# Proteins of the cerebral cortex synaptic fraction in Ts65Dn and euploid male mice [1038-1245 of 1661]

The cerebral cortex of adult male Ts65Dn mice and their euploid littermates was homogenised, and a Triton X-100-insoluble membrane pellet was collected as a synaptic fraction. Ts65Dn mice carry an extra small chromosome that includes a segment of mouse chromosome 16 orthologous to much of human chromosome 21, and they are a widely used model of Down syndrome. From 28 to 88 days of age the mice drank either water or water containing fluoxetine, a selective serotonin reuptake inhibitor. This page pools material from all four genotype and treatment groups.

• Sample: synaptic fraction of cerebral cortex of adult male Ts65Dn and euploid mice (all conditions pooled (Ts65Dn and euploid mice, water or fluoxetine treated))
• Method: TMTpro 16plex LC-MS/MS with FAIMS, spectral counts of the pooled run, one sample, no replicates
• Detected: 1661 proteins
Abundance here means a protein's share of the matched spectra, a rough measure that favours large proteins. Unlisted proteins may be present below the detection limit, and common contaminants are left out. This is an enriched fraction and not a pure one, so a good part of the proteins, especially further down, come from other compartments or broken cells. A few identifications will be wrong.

gene	amount (%)	known location
Nckipsd	0.019	nucleus
Pdk3	0.019	mitochondrion
Acta1	0.019	cytoplasm and cytoskeleton
Rplp2	0.019	
Acot9	0.019	mitochondrion
Acox1	0.019	peroxisome
Edf1	0.019	cytoplasm and nucleus
Fibp	0.019	nucleus and endomembrane system
Tomm20	0.019	mitochondrion
Mtpap	0.019	cytoplasm and mitochondrion
Ola1	0.019	cytoplasm and nucleus
Itpka	0.019	cytoplasm and cytoskeleton
Arrb1	0.019	cytoplasm and nucleus
Ak3	0.019	mitochondrion
Atp5mk	0.019	mitochondrion
Cox7a2l	0.019	mitochondrion
Gng7	0.019	cell membrane
Arhgap17	0.019	membrane and cytoplasm
Rps29	0.019	cytoplasm and cytosol
Yes1	0.019	cell membrane and cytoplasm
Rpl26	0.019	cytoplasm
Gabarapl2	0.019	cytoplasmic vesicle and autophagosome
Lrpap1	0.019	rough endoplasmic reticulum lumen and endoplasmic reticulum
Cst3	0.019	secreted
Gstm1	0.019	cytoplasm
Derpc	0.019	nucleus
Map7	0.019	cytoplasm and perinuclear region
Cacng2	0.019	membrane and synapse
Cops4	0.019	cytoplasm and nucleus
Lrrc73	0.019	
Cad	0.019	cytoplasm and nucleus
Bsg	0.019	cell membrane and photoreceptor inner segment
Ppfia2	0.019	cytoplasm and cell surface
Gnal	0.019	cell membrane
Dnaja3	0.019	mitochondrion and cytoplasm
Rpl32	0.019	cytoplasm
Crtac1	0.019	secreted and extracellular space
Dsp	0.019	cell junction and desmosome
Nup93	0.019	nucleus and nuclear pore complex
Bdh1	0.019	mitochondrion
Camsap3	0.019	cytoplasm and cytoskeleton
Eif4g1	0.019	cytoplasm and nucleus
Begain	0.019	cytoplasm and membrane
Acan	0.019	secreted and extracellular space
Fam81a	0.019	postsynaptic density and cytoplasm
Tenm4	0.019	cell membrane and cell projection
Rgs14	0.019	nucleus and pml body
Gabrb2	0.019	postsynaptic cell membrane and cell membrane
Ubl4a	0.019	cytoplasm and cytosol
Ppp1r9a	0.019	
Nrxn3	0.019	presynaptic cell membrane
Sfxn1	0.019	mitochondrion
Fubp1	0.019	nucleus
Vim	0.019	cytoplasm and cytoskeleton
Iqsec1	0.019	cytoplasm and nucleus
Atp5f1c	0.019	mitochondrion
Gatd1	0.019	secreted and early endosome
Me3	0.019	mitochondrion
Acap2	0.019	endosome membrane and cell membrane
Hp1bp3	0.019	nucleus and chromosome
Pdia4	0.019	endoplasmic reticulum and melanosome
Psmd5	0.019	
Rpl24	0.019	cytoplasm
Iars1	0.019	cytoplasm and cytosol
Rundc3a	0.019	
Caprin1	0.019	cytoplasm and cytoplasmic ribonucleoprotein granule
Mccc2	0.019	mitochondrion
Camkv	0.019	cell membrane and cytoplasmic vesicle membrane
Psmd1	0.019	
C1qc	0.019	secreted and cell surface
Acadvl	0.019	mitochondrion
Cbr1	0.019	cytoplasm
Grin2a	0.019	cell projection and dendritic spine
Copb2	0.019	cytoplasm and cytosol
Slk	0.019	cytoplasm
Cttnbp2	0.019	cytoplasm and cell cortex
Scyl2	0.019	cytoplasmic vesicle and clathrin-coated vesicle
Ehd3	0.019	recycling endosome membrane and cell membrane
Copg2	0.019	cytoplasm and cytosol
Inpp4a	0.019	early endosome membrane and recycling endosome membrane
Ptms	0.019	
Rpl15	0.019	cytoplasm
Mccc1	0.019	mitochondrion
Vps16	0.019	late endosome membrane and lysosome
Sirt2	0.019	nucleus and cytoplasm
Eif3b	0.019	cytoplasm and stress granule
Dock3	0.019	cytoplasm
Ctnnd2	0.019	nucleus and cell junction
Ccar2	0.019	nucleus and cytoplasm
Sestd1	0.019	
Mical3	0.019	cytoplasm and cell cortex
Ckap4	0.019	endoplasmic reticulum and cell membrane
Gprin3	0.019	
Dis3l2	0.019	cytoplasm and p-body
Tnpo1	0.019	cytoplasm and nucleus
Pacs1	0.019	Golgi
Atat1	0.019	cytoplasm and membrane
Dennd1a	0.019	cytoplasmic vesicle and clathrin-coated vesicle membrane
Sh3kbp1	0.019	cytoplasm and cytoskeleton
Arfgef2	0.016	cytoplasm and membrane
Slc4a10	0.016	basolateral cell membrane and apical cell membrane
Prrc2c	0.016	cytoplasm and stress granule
Acads	0.016	mitochondrion
Mpc1	0.016	mitochondrion
Ahcy	0.016	cytoplasm and melanosome
Vps4b	0.016	late endosome membrane
Pgrmc1	0.016	microsome membrane and endoplasmic reticulum
Anp32a	0.016	nucleus and cytoplasm
Tsc22d4	0.016	nucleus and cytoplasm
Iqsec3	0.016	cytoplasm and postsynaptic density
Lmnb2	0.016	nucleus
Hbb-b2	0.016	
Nomo1	0.016	endoplasmic reticulum
Mrrf	0.016	mitochondrion
Coa3	0.016	mitochondrion
Ndufb7	0.016	mitochondrion
Kgd4	0.016	mitochondrion
Raly	0.016	nucleus
Anks1b	0.016	cytoplasm and nucleus
Dgkb	0.016	postsynaptic cell membrane and cell membrane
Mtcl3	0.016	membrane
Bag6	0.016	cytoplasm and cytosol
Nos1	0.016	cell membrane and sarcolemma
Zranb2	0.016	nucleus
Lancl2	0.016	nucleus and cytoplasm
Twf2	0.016	cytoplasm and cytoskeleton
Rpl34	0.016	cytoplasm and cytosol
Nsfl1c	0.016	nucleus and Golgi
Rpl11	0.016	nucleus and nucleolus
Ddah1	0.016	
Pycr2	0.016	cytoplasm and mitochondrion
Hnrnpl	0.016	nucleus and nucleoplasm
Bcas3	0.016	nucleus and cytoplasm
Thop1	0.016	cytoplasm
Cadm2	0.016	cell membrane and synapse
Cadm3	0.016	cell membrane and cell junction
Cep170b	0.016	cytoplasm and cytoskeleton
Ptpn23	0.016	nucleus and cytoplasm
Emc6	0.016	endoplasmic reticulum
Cbr2	0.016	mitochondrion
Me1	0.016	cytoplasm
Exoc4	0.016	midbody and midbody ring
Aqp4	0.016	cell membrane and basolateral cell membrane
Rida	0.016	cytoplasm and nucleus
Tst	0.016	mitochondrion
Rpl9	0.016	cytoplasm
Epb42	0.016	cell membrane and cytoplasm
Cck	0.016	secreted
Hbb-b1	0.016	
Gnb2	0.016	cytoplasm and perinuclear region
Kif5b	0.016	cytoplasm and cytoskeleton
Gnai2	0.016	cytoplasm and cytoskeleton
Pcbp1	0.016	nucleus and cytoplasm
Hras	0.016	cell membrane and Golgi
Plxna4	0.016	cell membrane
Nova1	0.016	nucleus
Dstn	0.016	
Epb41	0.016	nucleus and cytoplasm
Gas7	0.016	cytoplasm
Dgkz	0.016	nucleus and cytoplasm
Gm6793	0.016	
Gtpbp1	0.016	cytoplasm
Tcof1	0.016	nucleus and nucleolus
Eif5	0.016	cytoplasm
Ap1m1	0.016	Golgi and cytoplasmic vesicle
Mlf2	0.016	cytoplasm and nucleus
Vbp1	0.016	cytoplasm and nucleus
Pls3	0.016	cytoplasm
Pacsin3	0.016	cytoplasm and cell membrane
Cryzl1	0.016	early endosome
Necab2	0.016	cytoplasm and cell projection
Irgq	0.016	lysosome and cytoplasmic vesicle
Pgp	0.016	
Akr7a2	0.016	mitochondrion and Golgi
Uba3	0.016	
Flrt2	0.016	cell membrane and endoplasmic reticulum
Rhot1	0.016	mitochondrion
Rims3	0.016	synapse
Cadps	0.016	synapse and cytoplasmic vesicle
Fsd1	0.016	cytoplasm and cytoskeleton
Mylk	0.016	cytoplasm and cell projection
Ppp2r5c	0.016	nucleus and chromosome
C2cd4c	0.016	
Prkaa1	0.016	cytoplasm and nucleus
Gpr162	0.016	cell membrane
Trappc9	0.016	Golgi and endoplasmic reticulum
Top1	0.016	nucleus and nucleolus
Nf1	0.016	nucleus and nucleolus
Eif2s2	0.016	cytoplasm and cytosol
Mmut	0.016	mitochondrion and cytoplasm
Grm1	0.016	cell membrane and postsynaptic cell membrane
Serpinh1	0.016	endoplasmic reticulum
Msrb2	0.016	mitochondrion
Ptpmt1	0.016	mitochondrion
Cd47	0.016	cell membrane
Hadh	0.016	mitochondrion and nucleus
Brsk1	0.016	cytoplasm and nucleus
Ndufb6	0.016	mitochondrion
Rps27a	0.016	cytoplasm and nucleus
Abat	0.016	mitochondrion
Anxa5	0.016	
Hmgcl	0.016	mitochondrion and peroxisome
Adh5	0.016	cytoplasm
Mpp3	0.016	apical cell membrane and cell membrane
Lrrc8a	0.016	cell membrane and lysosome
Eif3d	0.016	cytoplasm
Hnrnph1	0.016	nucleus and nucleoplasm
Rabep1	0.016	cytoplasm and early endosome